STX6 protein (STX6), Bos taurus

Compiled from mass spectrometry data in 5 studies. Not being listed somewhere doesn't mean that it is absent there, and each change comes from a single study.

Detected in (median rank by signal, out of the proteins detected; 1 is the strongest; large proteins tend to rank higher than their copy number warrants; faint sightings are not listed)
* 4-6 cell embryo  #560 of 1600 (1 study)
* embryo  #610 of 1700 (1 study)
* 8-12 cell embryo  #720 of 1600 (1 study)
* testis  #1400 of 4400 (1 study)
* MDBK cells (Bos taurus with Caprine alphaherpesvirus 1)  #1900 of 3100 (1 study)
* MDBK cells  #1900 of 3100 (1 study)
* arcuate nucleus  #2800 of 4300 (1 study)